Title: Proteome of type I (MYH7) muscle fibers from mouse soleus (rows 1–307 of 1847)

Single fibers were freed from the soleus muscle of adult C57BL/6J mice by collagenase digestion and typed one by one from their myosin heavy chain content using a short LC-MS run. Fibers whose dominant isoform was MYH7, the slow type I myosin, were then pooled and analysed in depth. Type I fibers contract slowly, resist fatigue and rely mainly on oxidative metabolism.

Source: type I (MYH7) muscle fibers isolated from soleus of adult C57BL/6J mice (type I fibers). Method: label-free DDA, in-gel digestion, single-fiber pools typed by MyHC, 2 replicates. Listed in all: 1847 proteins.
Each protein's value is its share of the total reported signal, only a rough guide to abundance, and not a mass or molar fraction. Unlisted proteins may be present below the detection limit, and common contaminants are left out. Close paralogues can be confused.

Myh7 (Myosin-7) [Q91Z83]; 19%
Acta1 (Actin, alpha skeletal muscle) [P68134]; 15%
Ttn (Titin) [A2ASS6]; 4.9%
Myh2 (Myosin-2) [G3UW82]; 4.6%
Myl2 (Myosin regulatory light chain 2, ventricular/cardiac muscle isoform) [P51667]; 3.6%
Actn2 (Alpha-actinin-2) [Q9JI91]; 3.3%
Atp5f1b (ATP synthase F(1) complex catalytic subunit beta, mitochondrial) [P56480]; 2.3%
Slc25a4 (ADP/ATP translocase 1) [P48962]; 1.9%
Atp5f1a (ATP synthase F(1) complex subunit alpha, mitochondrial) [Q03265]; 1.9%
Myl3 (Myosin light chain 3) [P09542]; 1.5%
Mybpc1 (Myosin-binding protein C, slow-type) [Q6P6L5]; 1.4%
Tpm1 (Tropomyosin alpha-1 chain) [P58771]; 1.3%
Tnni1 (Troponin I, slow skeletal muscle) [Q9WUZ5]; 1.3%
Mdh2 (Malate dehydrogenase, mitochondrial) [P08249]; 1.2%
Tpm3 (Tropomyosin alpha-3 chain) [P21107]; 1.1%
Tnnt1 (Troponin T, slow skeletal muscle) [O88346]; 1.1%
Atp2a1 (Sarcoplasmic/endoplasmic reticulum calcium ATPase 1) [Q8R429]; 1.1%
Tpm2 (Tropomyosin beta chain) [P58774]; 1%
Idh2 (Isocitrate dehydrogenase [NADP], mitochondrial) [P54071]; 0.95%
Ckmt2 (Creatine kinase S-type, mitochondrial) [Q6P8J7]; 0.94%
Aco2 (Aconitate hydratase, mitochondrial) [Q99KI0]; 0.91%
Atp2a2 (Sarcoplasmic/endoplasmic reticulum calcium ATPase 2) [O55143]; 0.89%
Hadha (Trifunctional enzyme subunit alpha, mitochondrial) [Q8BMS1]; 0.82%
Des (Desmin) [P31001]; 0.78%
Got2 (Aspartate aminotransferase, mitochondrial) [P05202]; 0.66%
Neb (Nebulin) [E9Q1W3]; 0.63%
Myh4 (Myosin-4) [Q5SX39]; 0.62%
Hadhb (Trifunctional enzyme subunit beta, mitochondrial) [Q99JY0]; 0.57%
Srl (Sarcalumenin) [Q7TQ48]; 0.53%
Vdac1 (Non-selective voltage-gated ion channel VDAC1) [Q60932]; 0.46%
Uqcrc1 (Cytochrome b-c1 complex subunit 1, mitochondrial) [Q9CZ13]; 0.39%
Acadl (Long-chain specific acyl-CoA dehydrogenase, mitochondrial) [P51174]; 0.37%
Flnc (Filamin-C) [Q8VHX6]; 0.37%
Aldoa (Fructose-bisphosphate aldolase A) [P05064]; 0.37%
Cs (Citrate synthase, mitochondrial) [Q9CZU6]; 0.37%
Uqcrc2 (Cytochrome b-c1 complex subunit 2, mitochondrial) [Q9DB77]; 0.36%
Casq2 (Calsequestrin-2) [O09161]; 0.36%
Ndufs1 (NADH-ubiquinone oxidoreductase 75 kDa subunit, mitochondrial) [Q91VD9]; 0.33%
Acadvl (Very long-chain specific acyl-CoA dehydrogenase, mitochondrial) [P50544]; 0.33%
Acaa2 (3-ketoacyl-CoA thiolase, mitochondrial) [Q8BWT1]; 0.32%
Tnnc1 (Troponin C, slow skeletal and cardiac muscles) [P19123]; 0.32%
Cryab (Alpha-crystallin B chain) [P23927]; 0.32%
Etfa (Electron transfer flavoprotein subunit alpha, mitochondrial) [Q99LC5]; 0.31%
Sdha (Succinate dehydrogenase [ubiquinone] flavoprotein subunit, mitochondrial) [Q8K2B3]; 0.3%
Slc25a3 (Solute carrier family 25 member 3) [Q8VEM8]; 0.29%
Myl11 (Myosin regulatory light chain 11) [P97457]; 0.29%
Myl6b (Myosin light chain 6B) [Q8CI43]; 0.28%
Myom3 (Myomesin-3) [A2ABU4]; 0.27%
Casq1 (Calsequestrin-1) [O09165]; 0.26%
Tnnt3 (Troponin T, fast skeletal muscle) [A0A0R4J1B1]; 0.25%
Ckm (Creatine kinase M-type) [P07310]; 0.25%
Acadm (Medium-chain specific acyl-CoA dehydrogenase, mitochondrial) [P45952]; 0.24%
Ldhb (L-lactate dehydrogenase B chain) [P16125]; 0.24%
Myl1 (Myosin light chain 1/3, skeletal muscle isoform) [P05977]; 0.24%
Etfb (Electron transfer flavoprotein subunit beta) [Q9DCW4]; 0.24%
Pygm (Glycogen phosphorylase, muscle form) [Q9WUB3]; 0.23%
Atp5po (ATP synthase peripheral stalk subunit OSCP, mitochondrial) [Q9DB20]; 0.22%
Sucla2 (Succinate--CoA ligase [ADP-forming] subunit beta, mitochondrial) [Q9Z2I9]; 0.22%
Ogdh (2-oxoglutarate dehydrogenase complex component E1) [Q60597]; 0.21%
Mtco2 (Cytochrome c oxidase subunit 2) [P00405]; 0.21%
Fh (Fumarate hydratase, mitochondrial) [P97807]; 0.21%
Myom1 (Myomesin-1) [Q62234]; 0.2%
Atp5f1c (ATP synthase F(1) complex subunit gamma, mitochondrial) [Q91VR2]; 0.2%
Plec (Plectin) [Q9QXS1]; 0.2%
Hspd1 (60 kDa heat shock protein, mitochondrial) [P63038]; 0.19%
Idh3a (Isocitrate dehydrogenase [NAD] subunit alpha, mitochondrial) [Q9D6R2]; 0.19%
Atp5pd (ATP synthase peripheral stalk subunit d, mitochondrial) [Q9DCX2]; 0.19%
Dld (Dihydrolipoyl dehydrogenase, mitochondrial) [O08749]; 0.19%
Atp5pb (ATP synthase peripheral stalk subunit b, mitochondrial) [Q9CQQ7]; 0.19%
Acsl1 (Long-chain-fatty-acid--CoA ligase 1) [P41216]; 0.18%
Nnt (NAD(P) transhydrogenase, mitochondrial) [Q61941]; 0.18%
Oxct1 (Succinyl-CoA:3-ketoacid coenzyme A transferase 1, mitochondrial) [Q9D0K2]; 0.17%
Acat1 (Acetyl-CoA acetyltransferase, mitochondrial) [Q8QZT1]; 0.17%
Ldb3 (LIM domain-binding protein 3) [Q9JKS4]; 0.17%
Immt (MICOS complex subunit Mic60) [Q8CAQ8]; 0.17%
Hbb-bs (Beta-globin) [A8DUK4]; 0.16%
Myot (Myotilin) [Q9JIF9]; 0.16%
Hadh (Hydroxyacyl-coenzyme A dehydrogenase, mitochondrial) [Q61425]; 0.16%
Obscn (Obscurin) [A2AAJ9]; 0.16%
Pdhb (Pyruvate dehydrogenase E1 component subunit beta, mitochondrial) [Q9D051]; 0.15%
Hspa8 (Heat shock cognate 71 kDa protein) [P63017]; 0.15%
Eci1 (Enoyl-CoA delta isomerase 1, mitochondrial) [P42125]; 0.14%
Cox4i1 (Cytochrome c oxidase subunit 4 isoform 1, mitochondrial) [P19783]; 0.14%
Pkm (Pyruvate kinase PKM) [P52480]; 0.14%
Pdha1 (Pyruvate dehydrogenase E1 component subunit alpha, somatic form, mitochondrial) [P35486]; 0.14%
Uqcrfs1 (Cytochrome b-c1 complex subunit Rieske, mitochondrial) [Q9CR68]; 0.14%
Slc25a12 (Electrogenic aspartate/glutamate antiporter SLC25A12, mitochondrial) [Q8BH59]; 0.14%
Ndufv1 (NADH dehydrogenase [ubiquinone] flavoprotein 1, mitochondrial) [Q91YT0]; 0.14%
Cpt1b (Carnitine O-palmitoyltransferase 1, muscle isoform) [Q924X2]; 0.13%
Dlat (Dihydrolipoyllysine-residue acetyltransferase component of pyruvate dehydrogenase complex, mitochondrial) [Q8BMF4]; 0.13%
Ndufs2 (NADH dehydrogenase [ubiquinone] iron-sulfur protein 2, mitochondrial) [Q91WD5]; 0.12%
Atp5mg (ATP synthase F(0) complex subunit g, mitochondrial) [Q9CPQ8]; 0.12%
Eno3 (Beta-enolase) [P21550]; 0.12%
Nipsnap2 (Protein NipSnap homolog 2) [O55126]; 0.12%
Myh3 (Myosin-3) [P13541]; 0.12%
Atp1a2 (Sodium/potassium-transporting ATPase subunit alpha-2) [Q6PIE5]; 0.12%
Etfdh (Electron transfer flavoprotein-ubiquinone oxidoreductase, mitochondrial) [Q921G7]; 0.12%
Cox6c (Cytochrome c oxidase subunit 6C) [Q9CPQ1]; 0.12%
Hspa9 (Stress-70 protein, mitochondrial) [P38647]; 0.11%
Apobec2 (C->U-editing enzyme APOBEC-2) [Q9WV35]; 0.11%
Myh8 (Myosin-8) [P13542]; 0.11%
Ndufa4 (Cytochrome c oxidase subunit NDUFA4) [Q62425]; 0.1%
Cox5a (Cytochrome c oxidase subunit 5A, mitochondrial) [P12787]; 0.097%
Dlst (Dihydrolipoyllysine-residue succinyltransferase component of 2-oxoglutarate dehydrogenase complex, mitochondrial) [Q9D2G2]; 0.092%
Rtn2 (Reticulon-2) [O70622]; 0.091%
Pdlim5 (PDZ and LIM domain protein 5) [Q8CI51]; 0.084%
Suclg1 (Succinate--CoA ligase [ADP/GDP-forming] subunit alpha, mitochondrial) [Q9WUM5]; 0.084%
Coq8a (Atypical kinase COQ8A, mitochondrial) [Q60936]; 0.083%
Ndufa10 (NADH dehydrogenase [ubiquinone] 1 alpha subcomplex subunit 10, mitochondrial) [Q99LC3]; 0.083%
Ndufs3 (NADH dehydrogenase [ubiquinone] iron-sulfur protein 3, mitochondrial) [Q9DCT2]; 0.083%
Aldh6a1 (Methylmalonate-semialdehyde/malonate-semialdehyde dehydrogenase [acylating], mitochondrial) [Q9EQ20]; 0.082%
Gapdh (Glyceraldehyde-3-phosphate dehydrogenase) [P16858]; 0.082%
Hspa5 (Endoplasmic reticulum chaperone BiP) [P20029]; 0.081%
Klhl41 (Kelch-like protein 41) [A2AUC9]; 0.08%
Myoz2 (Myozenin-2) [Q9JJW5]; 0.08%
Tbxt/Tbx19 (T-box transcription factor T) [P20293]; 0.079%
Anxa6 (Annexin A6) [P14824]; 0.079%
Sdhb (Succinate dehydrogenase [ubiquinone] iron-sulfur subunit, mitochondrial) [Q9CQA3]; 0.079%
Crat (Carnitine O-acetyltransferase) [P47934]; 0.077%
Myh1 (Myosin-1) [Q5SX40]; 0.076%
Ldha (L-lactate dehydrogenase A chain) [P06151]; 0.074%
Vdac2 (Non-selective voltage-gated ion channel VDAC2) [Q60930]; 0.073%
Cyc1 (Cytochrome c1, heme protein, mitochondrial) [Q9D0M3]; 0.073%
Echs1 (Enoyl-CoA hydratase, mitochondrial) [Q8BH95]; 0.072%
Vdac3 (Non-selective voltage-gated ion channel VDAC3) [Q60931]; 0.072%
Acads (Short-chain specific acyl-CoA dehydrogenase, mitochondrial) [Q07417]; 0.072%
Bdh1 (D-beta-hydroxybutyrate dehydrogenase, mitochondrial) [Q80XN0]; 0.072%
Cox6b1 (Cytochrome c oxidase subunit 6B1) [P56391]; 0.071%
Cpt2 (Carnitine O-palmitoyltransferase 2, mitochondrial) [P52825]; 0.07%
Uqcrb (Cytochrome b-c1 complex subunit 7) [Q9D855]; 0.069%
Atp5me (ATP synthase F(0) complex subunit e, mitochondrial) [Q06185]; 0.068%
Cycs (Cytochrome c, somatic) [P62897]; 0.067%
Hba (Hemoglobin subunit alpha) [P01942]; 0.065%
Decr1 (2,4-dienoyl-CoA reductase [(3E)-enoyl-CoA-producing], mitochondrial) [Q9CQ62]; 0.065%
Pfkm (ATP-dependent 6-phosphofructokinase, muscle type) [P47857]; 0.064%
Ivd (Isovaleryl-CoA dehydrogenase, mitochondrial) [Q9JHI5]; 0.063%
Sod2 (Superoxide dismutase [Mn], mitochondrial) [P09671]; 0.062%
Ndufb4 (NADH dehydrogenase [ubiquinone] 1 beta subcomplex subunit 4) [Q9CQC7]; 0.061%
Tnni2 (Troponin I, fast skeletal muscle) [P13412]; 0.06%
Atp5f1e (ATP synthase F(1) complex subunit epsilon, mitochondrial) [P56382]; 0.06%
Gatd3 (Glutamine amidotransferase-like class 1 domain-containing protein 3, mitochondrial) [Q9D172]; 0.06%
Ugp2 (UTP--glucose-1-phosphate uridylyltransferase) [Q91ZJ5]; 0.06%
Uqcrq (Cytochrome b-c1 complex subunit 8) [Q9CQ69]; 0.059%
Ywhae (14-3-3 protein epsilon) [P62259]; 0.059%
Slc25a11 (Mitochondrial 2-oxoglutarate/malate carrier protein) [Q9CR62]; 0.058%
Atp2a3 (Sarcoplasmic/endoplasmic reticulum calcium ATPase 3) [Q64518]; 0.057%
Eno1 (Alpha-enolase) [P17182]; 0.056%
Alb (Albumin) [P07724]; 0.056%
Ndufa6 (NADH dehydrogenase [ubiquinone] 1 alpha subcomplex subunit 6) [Q9CQZ5]; 0.055%
Slc25a20 (Mitochondrial carnitine/acylcarnitine carrier protein) [Q9Z2Z6]; 0.054%
Ryr1 (Ryanodine receptor 1) [E9PZQ0]; 0.053%
Ndufb10 (NADH dehydrogenase [ubiquinone] 1 beta subcomplex subunit 10) [Q9DCS9]; 0.053%
Prdx3 (Thioredoxin-dependent peroxide reductase, mitochondrial) [P20108]; 0.053%
Coq9 (Ubiquinone biosynthesis protein COQ9, mitochondrial) [Q8K1Z0]; 0.052%
Phb2 (Prohibitin-2) [O35129]; 0.05%
Idh3b (Isocitrate dehydrogenase) [Q91VA7]; 0.05%
Atp5f1d (ATP synthase F(1) complex subunit delta, mitochondrial) [Q9D3D9]; 0.049%
Uqcr10 (Cytochrome b-c1 complex subunit 9) [Q8R1I1]; 0.048%
Atp5mf (ATP synthase F(0) complex subunit f, mitochondrial) [P56135]; 0.048%
Hsp90ab1 (Heat shock protein HSP 90-beta) [P11499]; 0.047%
Mybpc2 (Myosin-binding protein C, fast-type) [Q5XKE0]; 0.046%
Atp1b1 (Sodium/potassium-transporting ATPase subunit beta-1) [P14094]; 0.046%
Chchd3 (MICOS complex subunit Mic19) [Q9CRB9]; 0.045%
Vcp (Transitional endoplasmic reticulum ATPase) [Q01853]; 0.044%
Ech1 (Delta(3,5)-Delta(2,4)-dienoyl-CoA isomerase, mitochondrial) [O35459]; 0.044%
Actn1 (Alpha-actinin-1) [Q7TPR4]; 0.043%
Hspb6 (Heat shock protein beta-6) [Q5EBG6]; 0.043%
Ndufa13 (NADH dehydrogenase [ubiquinone] 1 alpha subcomplex subunit 13) [Q9ERS2]; 0.043%
Acot2/Acot1 (Acyl-coenzyme A thioesterase 2, mitochondrial) [Q9QYR9]; 0.042%
Trim72 (Tripartite motif-containing protein 72) [Q1XH17]; 0.042%
Phb1 (Prohibitin 1) [P67778]; 0.042%
Hsd17b10 (3-hydroxyacyl-CoA dehydrogenase type-2) [O08756]; 0.041%
P4hb (Protein disulfide-isomerase) [P09103]; 0.041%
Ndufa8 (NADH dehydrogenase [ubiquinone] 1 alpha subcomplex subunit 8) [Q9DCJ5]; 0.041%
Idh3g (Isocitrate dehydrogenase [NAD] subunit gamma 1, mitochondrial) [P70404]; 0.039%
Hspe1 (10 kDa heat shock protein, mitochondrial) [Q64433]; 0.039%
Smyd1 (Histone-lysine N-methyltransferase Smyd1) [P97443]; 0.039%
Actg1 (Actin, cytoplasmic 2) [P63260]; 0.039%
Capza2 (F-actin-capping protein subunit alpha-2) [P47754]; 0.038%
Ndufa2 (NADH dehydrogenase [ubiquinone] 1 alpha subcomplex subunit 2) [Q9CQ75]; 0.036%
Rps27a/Uba52/Ubb/… (Ubiquitin-ribosomal protein eS31 fusion protein) [P62983]; 0.036%
Aldh2 (Aldehyde dehydrogenase, mitochondrial) [P47738]; 0.036%
Aifm1 (Apoptosis-inducing factor 1, mitochondrial) [Q9Z0X1]; 0.035%
Aldh4a1 (Delta-1-pyrroline-5-carboxylate dehydrogenase, mitochondrial) [Q8CHT0]; 0.035%
Ndufs5 (NADH dehydrogenase [ubiquinone] iron-sulfur protein 5) [Q99LY9]; 0.034%
Ndufa12 (NADH dehydrogenase [ubiquinone] 1 alpha subcomplex subunit 12) [Q7TMF3]; 0.033%
Rtn4 (Reticulon-4) [Q99P72]; 0.033%
Cisd1 (CDGSH iron-sulfur domain-containing protein 1) [Q91WS0]; 0.033%
Tmem38a (Trimeric intracellular cation channel type A) [Q3TMP8]; 0.033%
Cox5b (Cytochrome c oxidase subunit 5B, mitochondrial) [P19536]; 0.032%
Tnnc2 (Troponin C, skeletal muscle) [P20801]; 0.032%
Capzb (F-actin-capping protein subunit beta) [P47757]; 0.032%
Samm50 (Sorting and assembly machinery component 50 homolog) [Q8BGH2]; 0.031%
Ndufa5 (NADH dehydrogenase [ubiquinone] 1 alpha subcomplex subunit 5) [Q9CPP6]; 0.031%
Eef1a2 (Elongation factor 1-alpha 2) [P62631]; 0.031%
Mb (Myoglobin) [P04247]; 0.031%
Hk2 (Hexokinase-2) [O08528]; 0.031%
Ndufb5 (NADH dehydrogenase [ubiquinone] 1 beta subcomplex subunit 5, mitochondrial) [Q9CQH3]; 0.03%
Mtco1 (Cytochrome c oxidase subunit 1) [P00397]; 0.03%
Ndufs7 (NADH dehydrogenase [ubiquinone] iron-sulfur protein 7, mitochondrial) [Q9DC70]; 0.029%
Fhl1 (Four and a half LIM domains protein 1) [P97447]; 0.028%
Ywhag (14-3-3 protein gamma) [P61982]; 0.028%
Ndufc2 (NADH dehydrogenase [ubiquinone] 1 subunit C2) [Q9CQ54]; 0.027%
Ca3 (Carbonic anhydrase 3) [P16015]; 0.027%
Ndufs8 (NADH dehydrogenase [ubiquinone] iron-sulfur protein 8, mitochondrial) [Q8K3J1]; 0.027%
Hhatl (Protein-cysteine N-palmitoyltransferase HHAT-like protein) [Q9D1G3]; 0.027%
Ndufa9 (NADH dehydrogenase [ubiquinone] 1 alpha subcomplex subunit 9, mitochondrial) [Q9DC69]; 0.027%
Ndufb3 (NADH dehydrogenase [ubiquinone] 1 beta subcomplex subunit 3) [Q9CQZ6]; 0.026%
Ndufv2 (NADH dehydrogenase [ubiquinone] flavoprotein 2, mitochondrial) [Q9D6J6]; 0.026%
Tufm (Elongation factor Tu, mitochondrial) [Q8BFR5]; 0.026%
Dhrs4 (Dehydrogenase/reductase SDR family member 4) [Q99LB2]; 0.026%
Gys1 (Glycogen [starch] synthase, muscle) [Q9Z1E4]; 0.026%
Myom2 (Myomesin 2) [Q14BI5]; 0.025%
Hrc (Histidine rich calcium binding protein) [G5E8J6]; 0.025%
Ndufa7 (NADH dehydrogenase [ubiquinone] 1 alpha subcomplex subunit 7) [Q9Z1P6]; 0.025%
Anxa2 (Annexin A2) [P07356]; 0.025%
Sypl2 (Synaptophysin-like protein 2) [O89104]; 0.025%
Ndufb6 (NADH dehydrogenase [ubiquinone] 1 beta subcomplex subunit 6) [Q3UIU2]; 0.024%
Acot13 (Acyl-coenzyme A thioesterase 13) [Q9CQR4]; 0.024%
Prdx5 (Peroxiredoxin-5, mitochondrial) [P99029]; 0.024%
Pygb (Glycogen phosphorylase, brain form) [Q8CI94]; 0.024%
Cd36 (Platelet glycoprotein 4) [Q08857]; 0.024%
Cat (Catalase) [P24270]; 0.024%
H2ac20/Hist2h2aa1 (Histone H2A type 2-C) [Q64523]; 0.024%
Ndufb11 (NADH dehydrogenase [ubiquinone] 1 beta subcomplex subunit 11, mitochondrial) [O09111]; 0.024%
Slmap (Sarcolemmal membrane-associated protein) [Q3URD3]; 0.024%
Hibch (3-hydroxyisobutyryl-CoA hydrolase, mitochondrial) [Q8QZS1]; 0.023%
Ndufa11 (NADH dehydrogenase [ubiquinone] 1 alpha subcomplex subunit 11) [Q9D8B4]; 0.022%
Mdh1 (Malate dehydrogenase, cytoplasmic) [P14152]; 0.021%
Ndufs4 (NADH dehydrogenase [ubiquinone] iron-sulfur protein 4, mitochondrial) [Q9CXZ1]; 0.021%
Actn4 (Alpha-actinin-4) [P57780]; 0.021%
Canx (Calnexin) [P35564]; 0.021%
Ndufb7 (NADH dehydrogenase [ubiquinone] 1 beta subcomplex subunit 7) [Q9CR61]; 0.02%
Tmod4 (Tropomodulin-4) [Q9JLH8]; 0.02%
Lama2 (Laminin subunit alpha-2) [Q60675]; 0.02%
Pdhx (Pyruvate dehydrogenase protein X component, mitochondrial) [Q8BKZ9]; 0.02%
Lyz1 (Lysozyme C-1) [P17897]; 0.02%
Agl (Glycogen debranching enzyme) [F8VPN4]; 0.019%
Dsp (Desmoplakin) [E9Q557]; 0.019%
Actn3 (Alpha-actinin-3) [O88990]; 0.019%
H4c1 (Histone H4) [P62806]; 0.018%
Ephx1 (Epoxide hydrolase 1) [Q9D379]; 0.018%
Cacna2d1 (Voltage-dependent calcium channel subunit alpha-2/delta-1) [O08532]; 0.018%
Pcca (Propionyl-CoA carboxylase alpha chain, mitochondrial) [Q91ZA3]; 0.017%
Fabp4 (Fatty acid-binding protein, adipocyte) [P04117]; 0.017%
Mtch2 (Mitochondrial carrier homolog 2) [Q791V5]; 0.017%
Bcat2 (Branched-chain-amino-acid aminotransferase, mitochondrial) [O35855]; 0.017%
Ndufs6 (NADH dehydrogenase [ubiquinone] iron-sulfur protein 6, mitochondrial) [P52503]; 0.016%
Hspb1 (Heat shock protein beta-1) [P14602]; 0.016%
Slc25a5 (ADP/ATP translocase 2) [P51881]; 0.016%
Atp1a1 (Sodium/potassium-transporting ATPase subunit alpha-1) [Q8VDN2]; 0.016%
Cox7a1 (Cytochrome c oxidase subunit 7A1, mitochondrial) [P56392]; 0.016%
Ndufa3 (NADH dehydrogenase [ubiquinone] 1 alpha subcomplex subunit 3) [Q9CQ91]; 0.016%
Tpi1 (Triosephosphate isomerase) [P17751]; 0.016%
Calr (Calreticulin) [P14211]; 0.015%
Acadsb (Short/branched chain specific acyl-CoA dehydrogenase, mitochondrial) [Q9DBL1]; 0.015%
Tubb4b/Tubb4a (Tubulin beta-4B chain) [P68372]; 0.015%
H2bc4/H2bc9/H2bc7/… (Histone H2B type 1-C/E/G) [Q6ZWY9]; 0.015%
Arl6ip5 (PRA1 family protein 3) [Q8R5J9]; 0.015%
Ndufb8 (NADH dehydrogenase [ubiquinone] 1 beta subcomplex subunit 8, mitochondrial) [Q9D6J5]; 0.015%
Ndufb9 (NADH dehydrogenase [ubiquinone] 1 beta subcomplex subunit 9) [Q9CQJ8]; 0.015%
Acss1 (Acetyl-coenzyme A synthetase 2-like, mitochondrial) [Q99NB1]; 0.015%
Reep5 (Receptor expression-enhancing protein) [G3X8R0]; 0.014%
Mtnd4 (NADH-ubiquinone oxidoreductase chain 4) [P03911]; 0.014%
Fitm1 (Fat storage-inducing transmembrane protein 1) [Q91V79]; 0.014%
Apool (MICOS complex subunit Mic27) [Q78IK4]; 0.014%
Hspa1a/Hspa1b (Heat shock 70 kDa protein 1A) [Q61696]; 0.014%
H2az2/H2az1 (Histone H2A.V) [Q3THW5]; 0.014%
Mpc1 (Mitochondrial pyruvate carrier 1) [P63030]; 0.014%
Slc25a13 (Electrogenic aspartate/glutamate antiporter SLC25A13, mitochondrial) [Q9QXX4]; 0.014%
Sptbn1 (Spectrin beta chain, non-erythrocytic 1) [Q62261]; 0.014%
Pvalb (Parvalbumin alpha) [P32848]; 0.014%
Mvp (Major vault protein) [Q9EQK5]; 0.014%
Ndufab1 (Acyl carrier protein, mitochondrial) [Q9CR21]; 0.013%
Ppp2r1a (Serine/threonine-protein phosphatase 2A 65 kDa regulatory subunit A alpha isoform) [Q76MZ3]; 0.013%
Atp5mk (ATP synthase F(0) complex subunit k, mitochondrial) [Q78IK2]; 0.013%
Fabp3 (Fatty acid-binding protein, heart) [P11404]; 0.013%
Tuba4a (Tubulin alpha-4A chain) [P68368]; 0.013%
Hdhd2 (Haloacid dehalogenase-like hydrolase domain-containing protein 2) [Q3UGR5]; 0.012%
Uqcrh (Cytochrome b-c1 complex subunit 6, mitochondrial) [P99028]; 0.012%
Lrpprc (Leucine-rich PPR motif-containing protein, mitochondrial) [Q6PB66]; 0.012%
Agpat3 (1-acyl-sn-glycerol-3-phosphate acyltransferase gamma) [Q9D517]; 0.012%
Pgam2 (Phosphoglycerate mutase 2) [O70250]; 0.012%
Got1 (Aspartate aminotransferase, cytoplasmic) [P05201]; 0.012%
Gstk1 (Glutathione S-transferase kappa 1) [Q9DCM2]; 0.012%
Pdk2 ([Pyruvate dehydrogenase (acetyl-transferring)] kinase isozyme 2, mitochondrial) [Q9JK42]; 0.012%
Gpi (Glucose-6-phosphate isomerase) [P06745]; 0.012%
Mtnd5 (NADH-ubiquinone oxidoreductase chain 5) [P03921]; 0.012%
Letm1 (Mitochondrial proton/calcium exchanger protein) [Q9Z2I0]; 0.011%
Cyb5r1 (NADH-cytochrome b5 reductase 1) [Q9DB73]; 0.011%
Mpc2 (Mitochondrial pyruvate carrier 2) [Q9D023]; 0.011%
Jup (Junction plakoglobin) [Q02257]; 0.011%
Pdia3 (Protein disulfide-isomerase A3) [P27773]; 0.011%
Sdr39u1 (Epimerase family protein SDR39U1) [Q5M8N4]; 0.011%
Lamc1 (Laminin subunit gamma-1) [P02468]; 0.011%
Mtnd1 (NADH-ubiquinone oxidoreductase chain 1) [P03888]; 0.011%
Clybl (Citramalyl-CoA lyase, mitochondrial) [Q8R4N0]; 0.01%
Hibadh (3-hydroxyisobutyrate dehydrogenase, mitochondrial) [Q99L13]; 0.01%
Glud1 (Glutamate dehydrogenase 1, mitochondrial) [P26443]; 0.01%
Prdx1 (Peroxiredoxin-1) [P35700]; 0.01%
Vapa (Vesicle-associated membrane protein-associated protein A) [Q9WV55]; 0.0099%
Klhl40 (Kelch-like protein 40) [Q9D783]; 0.0098%
Coq7 (NADPH-dependent 3-demethoxyubiquinone 3-hydroxylase, mitochondrial) [P97478]; 0.0097%
Prxl2a (Peroxiredoxin-like 2A) [Q9CYH2]; 0.0095%
Pccb (Propionyl-CoA carboxylase beta chain, mitochondrial) [Q99MN9]; 0.0094%
Mgst3 (Glutathione S-transferase 3, mitochondrial) [Q9CPU4]; 0.0094%
Myh6 (Cardiac myosin heavy chain alpha) [Q1WNP4]; 0.0093%

Slow-fiber contractile proteins lead the list: MYH7, the slow troponins TNNI1 and TNNT1, slow myosin-binding protein C (MYBPC1), the slow regulatory light chain MYL2 and MYL3. MYH2 is also among the most abundant proteins, so the pools are not purely type I, which may reflect hybrid fibers or typing by the dominant isoform. Mitochondrial enzymes of oxidative phosphorylation, the TCA cycle and fatty acid oxidation, such as ATP synthase subunits, MDH2, ACO2 and the trifunctional enzyme, rank high, as expected for oxidative fibers.